## Mouse cecal mucosa during Salmonella infection: regions with relaxed versus stretched fibronectin fibers

Streptomycin-pretreated C57BL/6 mice were infected orally with Salmonella Typhimurium, and their ceca were sectioned three days later, at a late stage of severe inflammation. Sections were stained with FnBPA5, a bacterial fibronectin-binding peptide that binds fibronectin fibers preferentially when they are relaxed rather than stretched. Mucosal areas that stained with the probe, which coincide with clusters of infiltrated neutrophils, were cut out by laser capture microdissection and compared with unstained mucosal areas from the same infected ceca.

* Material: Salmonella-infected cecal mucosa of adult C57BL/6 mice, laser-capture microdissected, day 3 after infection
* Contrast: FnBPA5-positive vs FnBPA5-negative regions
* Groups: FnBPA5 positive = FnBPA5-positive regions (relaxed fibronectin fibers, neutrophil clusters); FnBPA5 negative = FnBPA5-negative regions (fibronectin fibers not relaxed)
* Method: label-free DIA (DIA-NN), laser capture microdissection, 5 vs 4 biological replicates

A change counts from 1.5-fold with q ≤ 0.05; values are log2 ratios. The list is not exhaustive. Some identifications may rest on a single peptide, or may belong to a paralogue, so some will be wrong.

Of 1699 proteins tested, 50 were higher and 51 lower in “FnBPA5 positive” than in “FnBPA5 negative”.

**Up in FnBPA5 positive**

| gene | log2 fold change | replicates agreeing |
| --- | --- | --- |
| Ptgs2 | +4.8 | 5/5 |
| Tpd52l2 | +3.4 | 3/3 |
| Ly6i | +3.1 | 5/5 |
| Actr2 | +2.8 | 5/5 |
| Hck | +2.7 | 5/5 |
| Tnc | +2.5 | 5/5 |
| Fcer1g | +2.3 | 5/5 |
| Ptges | +2.3 | 5/5 |
| Ehd1 | +2.3 | 5/5 |
| Slc2a1 | +2.2 | 5/5 |
| Fth1 | +2.2 | 5/5 |
| Cd14 | +2.1 | 5/5 |
| Fn1 | +2.0 | 5/5 |
| Itgax | +2.0 | 5/5 |
| Fpr2 | +2.0 | 5/5 |
| Hcls1 | +1.9 | 5/5 |
| Wipf1 | +1.9 | 5/5 |
| Tor1aip1 | +1.8 | 5/5 |
| Tgfbi | +1.8 | 5/5 |
| Isg15 | +1.8 | 5/5 |
| Acsl1 | +1.8 | 5/5 |
| Arhgef2 | +1.7 | 5/5 |
| Fcgr2 | +1.7 | 5/5 |
| Nos2 | +1.7 | 5/5 |
| Lamb3 | +1.6 | 5/5 |
| Itgal | +1.6 | 5/5 |
| Sirpa | +1.6 | 5/5 |
| Igfbp7 | +1.6 | 5/5 |
| Serpinh1 | +1.6 | 5/5 |
| Msn | +1.6 | 5/5 |
| Ctsg | +1.6 | 5/5 |
| Rab1b | +1.5 | 5/5 |
| Cybb | +1.5 | 5/5 |
| Nfkb2 | +1.5 | 5/5 |
| Fgl2 | +1.5 | 5/5 |
| Lcp1 | +1.4 | 5/5 |
| Ftl1 | +1.4 | 5/5 |
| Atp6v1a | +1.4 | 5/5 |
| Anpep | +1.3 | 5/5 |
| F13a1 | +1.3 | 5/5 |
| Col6a2 | +1.2 | 5/5 |
| Vim | +1.1 | 5/5 |
| Zyx | +1.1 | 5/5 |
| Zbp1 | +1.1 | 5/5 |
| Stat1 | +1.0 | 5/5 |
| Tapbp | +0.9 | 5/5 |

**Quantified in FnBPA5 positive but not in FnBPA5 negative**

| gene name | replicates detected |
| --- | --- |
| Acod1 | 4/5 |
| Parvg | 5/5 |
| Calhm6 | 4/5 |
| Ccl5 | 4/5 |

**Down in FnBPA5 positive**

| gene name | log2 fold change | replicates agreeing |
| --- | --- | --- |
| Agr2 | -3.8 | 5/5 |
| Tmprss4 | -3.8 | 2/2 |
| Mal2 | -2.9 | 3/3 |
| S100a14 | -2.9 | 4/4 |
| Ndufb3 | -2.8 | 3/3 |
| Gpa33 | -2.7 | 5/5 |
| Pet117 | -2.7 | 3/3 |
| Muc13 | -2.7 | 5/5 |
| Uqcrh | -2.6 | 5/5 |
| Idh3a | -2.5 | 3/3 |
| Epcam | -2.4 | 5/5 |
| Dsg2 | -2.4 | 4/4 |
| Nop16 | -2.3 | 5/5 |
| S100a16 | -2.3 | 4/4 |
| Tfrc | -2.3 | 5/5 |
| Mrpl12 | -2.3 | 5/5 |
| Cldn3 | -2.2 | 4/4 |
| Mki67 | -2.2 | 5/5 |
| Mrpl41 | -2.1 | 3/3 |
| Ndufb1 | -2.1 | 5/5 |
| Misp | -2.0 | 4/4 |
| Coa3 | -2.0 | 5/5 |
| Cdh1 | -1.9 | 5/5 |
| Krt18 | -1.9 | 5/5 |
| Atp1b1 | -1.8 | 3/3 |
| Golm1 | -1.8 | 5/5 |
| Kpna2 | -1.8 | 5/5 |
| Tomm22 | -1.8 | 5/5 |
| Uqcrb | -1.7 | 5/5 |
| Cox7a2 | -1.7 | 5/5 |
| Mybbp1a | -1.6 | 4/4 |
| Vdac1 | -1.6 | 5/5 |
| Mrpl49 | -1.5 | 3/3 |
| Krt19 | -1.5 | 5/5 |
| Ddx21 | -1.5 | 5/5 |
| Pam16 | -1.5 | 5/5 |
| Hspa9 | -1.4 | 5/5 |
| Ctnna1 | -1.4 | 5/5 |
| Sri | -1.4 | 5/5 |
| Atp5pf | -1.3 | 5/5 |
| Vil1 | -1.3 | 5/5 |
| Ndufa4 | -1.3 | 5/5 |
| Nolc1 | -1.3 | 5/5 |
| Krt8 | -1.2 | 5/5 |
| Rsl1d1 | -1.2 | 5/5 |
| Fau | -1.2 | 5/5 |
| Rps10 | -1.1 | 5/5 |

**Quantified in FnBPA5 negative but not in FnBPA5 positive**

| gene | replicates detected |
| --- | --- |
| Hnrnpa0 | 4/4 |
| Ddx51 | 4/4 |
| Fam3d | 4/4 |
| Rrp1b | 4/4 |

Proteins higher in the probe-positive areas are largely from myeloid and inflammatory cells, including Hck, Fcer1g, Cd14, Itgax, Fpr2, inducible nitric oxide synthase, Acod1 and the prostaglandin enzymes Ptgs2 and Ptges, together with the matrix proteins tenascin C, fibronectin and Tgfbi. Lower proteins include epithelial markers (Epcam, E-cadherin, claudin-3, villin, Muc13, Gpa33, Agr2), Ki-67 and several respiratory-chain subunits. Much of the difference therefore reflects a different mix of cells, with more infiltrating immune cells and fewer epithelial cells, and not only changes in protein levels within the same cells.